# Urinary proteome of human adults after Ramadan, morning sample after an overnight fast

Urine was collected from adults at a visit 48 days after the late-Ramadan collection, in the morning after an ordinary overnight fast. It serves as the non-Ramadan reference for urine taken late in Ramadan before the evening meal. Proteins were precipitated from whole urine, digested with trypsin and measured by label-free LC-MS/MS.

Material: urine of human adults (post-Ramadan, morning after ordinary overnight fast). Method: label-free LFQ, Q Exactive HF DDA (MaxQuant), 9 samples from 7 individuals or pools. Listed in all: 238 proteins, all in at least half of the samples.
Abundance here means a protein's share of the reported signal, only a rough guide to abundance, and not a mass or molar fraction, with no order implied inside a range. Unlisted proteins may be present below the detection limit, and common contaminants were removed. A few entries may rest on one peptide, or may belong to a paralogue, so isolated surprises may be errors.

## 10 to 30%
  UMOD (Uromodulin)

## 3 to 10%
  AMBP (Protein AMBP)
  IGHG1 (Immunoglobulin gamma-1 heavy chain)
  IGKC (Immunoglobulin kappa constant)
  KNG1 (Kininogen-1)
  TF (Serotransferrin)

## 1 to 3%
  AZGP1 (Zinc-alpha-2-glycoprotein)
  CD59 (CD59 glycoprotein)
  EGF (Pro-epidermal growth factor)
  F2 (Prothrombin)
  HSPG2 (Basement membrane-specific heparan sulfate proteoglycan core protein)
  IGHA1 (Immunoglobulin heavy constant alpha 1)
  IGHG2 (Immunoglobulin heavy constant gamma 2)
  IGLC2 (Immunoglobulin lambda constant 2)
  ITIH4 (Inter-alpha-trypsin inhibitor heavy chain H4)
  PIGR (Polymeric immunoglobulin receptor)
  PTGDS (Prostaglandin-H2 D-isomerase)
  S100A8 (Protein S100-A8)
  S100A9 (Protein S100-A9)
  SPP1 (Osteopontin)

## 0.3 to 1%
  A1BG (Alpha-1B-glycoprotein)
  ACP3 (Prostatic acid phosphatase)
  ACTG1 (Actin, cytoplasmic 2)
  AMY2A (Pancreatic alpha-amylase)
  ANXA1 (Annexin A1)
  APOD (Apolipoprotein D)
  CD44 (CD44 antigen)
  CLU (Clusterin)
  COL6A1 (Collagen alpha-1(VI) chain)
  CRNN (Cornulin)
  CUBN (Cubilin)
  FGA (Fibrinogen alpha chain)
  GSN (Gelsolin)
  HBB (Hemoglobin subunit beta)
  HP (Haptoglobin)
  HPX (Hemopexin)
  IGFBP7 (Insulin-like growth factor-binding protein 7)
  IGKV3-20 (Immunoglobulin kappa variable 3-20)
  LGALS3BP (Galectin-3-binding protein)
  LMAN2 (Vesicular integral-membrane protein VIP36)
  LRP2 (Low-density lipoprotein receptor-related protein 2)
  ORM1 (Alpha-1-acid glycoprotein 1)
  PGA3/PGA5/PGA4 (Pepsin A-3)
  PGLYRP1 (Peptidoglycan recognition protein 1)
  RNASE1 (Ribonuclease pancreatic)
  SECTM1 (Secreted and transmembrane protein 1)
  SERPINA1 (Alpha-1-antitrypsin)
  SERPINA5 (Plasma serine protease inhibitor)
  SERPING1 (Plasma protease C1 inhibitor)
  VASN (Vasorin)

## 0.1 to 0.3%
  AHSG (Alpha-2-HS-glycoprotein)
  ANPEP (Aminopeptidase N)
  ANXA2/ANXA2P2 (Annexin A2)
  APOH (Beta-2-glycoprotein 1)
  AXL (Tyrosine-protein kinase receptor UFO)
  B2M (Beta-2-microglobulin)
  BHMT (Betaine--homocysteine S-methyltransferase 1)
  CADM4 (Cell adhesion molecule 4)
  CD14 (Monocyte differentiation antigen CD14)
  CD248 (Endosialin)
  CD55 (Complement decay-accelerating factor)
  COL15A1 (Collagen alpha-1(XV) chain)
  CP (Ceruloplasmin)
  CST3 (Cystatin-C)
  DEFA3/DEFA1 (Neutrophil defensin 3)
  DNASE1 (Deoxyribonuclease-1)
  EFEMP1 (EGF-containing fibulin-like extracellular matrix protein 1)
  ENO1 (Alpha-enolase)
  FABP5 (Fatty acid-binding protein 5)
  FN1 (Fibronectin)
  GAA (Lysosomal alpha-glucosidase)
  GAPDH (Glyceraldehyde-3-phosphate dehydrogenase)
  GC (Vitamin D-binding protein)
  GRN (Progranulin)
  HBA1 (Hemoglobin subunit alpha)
  IGHG3 (Immunoglobulin heavy constant gamma 3)
  IGHM (Immunoglobulin heavy constant mu)
  IGKV2-28/IGKV2D-28 (Immunoglobulin kappa variable 2-28)
  IGLL5/IGLC1 (Immunoglobulin lambda-1 light chain)
  JCHAIN (Immunoglobulin J chain)
  KLK1 (Kallikrein-1)
  KLK3 (Prostate-specific antigen)
  LCN2 (Neutrophil gelatinase-associated lipocalin)
  MASP2 (Mannan-binding lectin serine protease 2)
  NAGLU (Alpha-N-acetylglucosaminidase)
  NID1 (Nidogen-1)
  ORM2 (Alpha-1-acid glycoprotein 2)
  P0DOX2 (Immunoglobulin alpha-2 heavy chain)
  PEBP1 (Phosphatidylethanolamine-binding protein 1)
  PGLYRP2 (N-acetylmuramoyl-L-alanine amidase)
  PIK3IP1 (Phosphoinositide-3-kinase-interacting protein 1)
  PLAU (Urokinase-type plasminogen activator)
  PROCR (Endothelial protein C receptor)
  PROZ (Vitamin K-dependent protein Z)
  RBP4 (Retinol-binding protein 4)
  REG1A (Lithostathine-1-alpha)
  RNASE2 (Non-secretory ribonuclease)
  ROBO4 (Roundabout homolog 4)
  SCGB1A1 (Uteroglobin)
  SERPINA3 (Alpha-1-antichymotrypsin)
  SOD3 (Extracellular superoxide dismutase [Cu-Zn])
  TPP1 (Tripeptidyl-peptidase 1)
  TTR (Transthyretin)
  VMO1 (Vitelline membrane outer layer protein 1 homolog)
  ZG16B (Pancreatic adenocarcinoma up-regulated factor)

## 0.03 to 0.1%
  A2ML1 (Alpha-2-macroglobulin-like protein 1)
  ACP2 (Lysosomal acid phosphatase)
  ALDOA (Fructose-bisphosphate aldolase A)
  ALDOB (Fructose-bisphosphate aldolase B)
  AMY2B (Alpha-amylase 2B)
  ANGPTL2 (Angiopoietin-related protein 2)
  APOE (Apolipoprotein E)
  ATRN (Attractin)
  C1RL (Complement C1r subcomponent-like protein)
  C3 (Complement C3)
  C4B (Complement C4-B)
  CD300LG (CMRF35-like molecule 9)
  CDH1 (Cadherin-1)
  CDH13 (Cadherin-13)
  CEL (Bile salt-activated lipase)
  CFI (Complement factor I)
  CLEC3B (Tetranectin)
  COL18A1 (Collagen alpha-1(XVIII) chain)
  CPN2 (Carboxypeptidase N subunit 2)
  CSPG4 (Chondroitin sulfate proteoglycan 4)
  CSTB (Cystatin-B)
  CTSB (Cathepsin B)
  CTSD (Cathepsin D)
  DPEP1 (Dipeptidase 1)
  DPT (Dermatopontin)
  DSP (Desmoplakin)
  EEF1A1/EEF1A1P5/EEF1A2 (Elongation factor 1-alpha 1)
  ENDOD1 (Endonuclease domain-containing 1 protein)
  EZR (Ezrin)
  FCGBP (IgGFc-binding protein)
  FCGR3A (Low affinity immunoglobulin gamma Fc region receptor III-A)
  GGH (Gamma-glutamyl hydrolase)
  GLB1 (Beta-galactosidase)
  GM2A (Ganglioside GM2 activator)
  GOLM1 (Golgi membrane protein 1)
  GSTP1 (Glutathione S-transferase P)
  H4C1 (Histone H4)
  HMCN1 (Hemicentin-1)
  HSPB1 (Heat shock protein beta-1)
  IGKV1-33/IGKV1D-33 (Immunoglobulin kappa variable 1-33)
  IGKV4-1 (Immunoglobulin kappa variable 4-1)
  IGSF8 (Immunoglobulin superfamily member 8)
  LAIR1 (Leukocyte-associated immunoglobulin-like receptor 1)
  LAMP1 (Lysosome-associated membrane glycoprotein 1)
  LAMP2 (Lysosome-associated membrane glycoprotein 2)
  LDHB (L-lactate dehydrogenase B chain)
  LTF (Lactotransferrin)
  MGAM (Maltase-glucoamylase)
  MME (Neprilysin)
  MUC1 (Mucin-1)
  MXRA8 (Matrix remodeling-associated protein 8)
  NAPSA (Napsin-A)
  NUTF2 (Nuclear transport factor 2)
  OLFM4 (Olfactomedin-4)
  P0DOX7 (Immunoglobulin kappa light chain)
  PGK1 (Phosphoglycerate kinase 1)
  PGLS (6-phosphogluconolactonase)
  PLG (Plasminogen)
  PRDX1 (Peroxiredoxin-1)
  PRSS8 (Prostasin)
  PSAP (Prosaposin)
  QPCT (Glutaminyl-peptide cyclotransferase)
  SFN (14-3-3 protein sigma)
  SH3BGRL3 (SH3 domain-binding glutamic acid-rich-like protein 3)
  SULF2 (Extracellular sulfatase Sulf-2)
  TFF2 (Trefoil factor 2)
  TPI1 (Triosephosphate isomerase)
  UBA52/RPS27A/UBB/… (Ubiquitin-ribosomal protein eL40 fusion protein)
  VTN (Vitronectin)
  WFDC2 (WAP four-disulfide core domain protein 2)
  YWHAZ (14-3-3 protein zeta/delta)

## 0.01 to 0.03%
  ACY1 (Aminoacylase-1)
  BTD (Biotinidase)
  BTN2A1/BTN2A2 (Butyrophilin subfamily 2 member A1)
  CA2 (Carbonic anhydrase 2)
  CADM1 (Cell adhesion molecule 1)
  CD84 (SLAM family member 5)
  CDH11 (Cadherin-11)
  CFB (Complement factor B)
  CFL1 (Cofilin-1)
  CNTFR (Ciliary neurotrophic factor receptor subunit alpha)
  CPQ (Carboxypeptidase Q)
  CRISP3 (Cysteine-rich secretory protein 3)
  CTSA (Lysosomal protective protein)
  DPP4 (Dipeptidyl peptidase 4)
  DPP7 (Dipeptidyl peptidase 2)
  EIF6 (Eukaryotic translation initiation factor 6)
  FBP1 (Fructose-1,6-bisphosphatase 1)
  GGT1/GGT3P/GGT2P (Glutathione hydrolase 1 proenzyme)
  H2BC13/H2BC14/H2BC15/… (Histone H2B type 1-L)
  HAVCR2 (Hepatitis A virus cellular receptor 2)
  HSPA8 (Heat shock cognate 71 kDa protein)
  IGHV3-7/IGHV3-21/IGHV3-48/… (Immunoglobulin heavy variable 3-7)
  IGHV3-74/IGHV3-66/IGHV3-30-3/… (Immunoglobulin heavy variable 3-74)
  IL1RN (Interleukin-1 receptor antagonist protein)
  IST1 (IST1 homolog)
  JUP (Junction plakoglobin)
  LDHA (L-lactate dehydrogenase A chain)
  MAN1A1 (Mannosyl-oligosaccharide 1,2-alpha-mannosidase IA)
  MDH1 (Malate dehydrogenase, cytoplasmic)
  MMRN2 (Multimerin-2)
  MPO (Myeloperoxidase)
  NECTIN2 (Nectin-2)
  NECTIN4 (Nectin-4)
  OSCAR (Osteoclast-associated immunoglobulin-like receptor)
  PCOLCE (Procollagen C-endopeptidase enhancer 1)
  PFN1 (Profilin-1)
  PGAM1 (Phosphoglycerate mutase 1)
  PI16 (Peptidase inhibitor 16)
  PKM (Pyruvate kinase PKM)
  PPIA (Peptidyl-prolyl cis-trans isomerase A)
  PRCP (Lysosomal Pro-X carboxypeptidase)
  PRDX6 (Peroxiredoxin-6)
  PRG2 (Bone marrow proteoglycan)
  PVR (Poliovirus receptor)
  QSOX1 (Sulfhydryl oxidase 1)
  SDCBP (Syntenin-1)
  SERPINA7 (Thyroxine-binding globulin)
  SERPINC1 (Antithrombin-III)
  TUBA1C/TUBA1A/TUBA3D/… (Tubulin alpha-1C chain)
  TXN (Thioredoxin)

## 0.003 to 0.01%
  ABHD14B (Putative protein-lysine deacylase ABHD14B)
  ANXA5 (Annexin A5)
  CNDP2 (Cytosolic non-specific dipeptidase)
  CPM (Carboxypeptidase M)
  CSF1 (Macrophage colony-stimulating factor 1)
  CTSC (Dipeptidyl peptidase 1)
  GPC3 (Glypican-3)
  ISLR (Immunoglobulin superfamily containing leucine-rich repeat protein)
  LRG1 (Leucine-rich alpha-2-glycoprotein)
  LTBP2 (Latent-transforming growth factor beta-binding protein 2)
  TUBB/TUBB3 (Tubulin beta chain)
  YWHAE (14-3-3 protein epsilon)

Uromodulin, the glycoprotein secreted by the thick ascending limb of the loop of Henle, dominates the list, as expected for normal urine. It is followed by filtered plasma proteins such as immunoglobulins, kininogen, AMBP and transferrin, along with kidney-derived proteins including EGF, cubilin and megalin (LRP2). Prostatic acid phosphatase points to prostate secretions from male participants. Values are each protein's share of total intensity, not amounts, and the nine samples come from only seven individuals.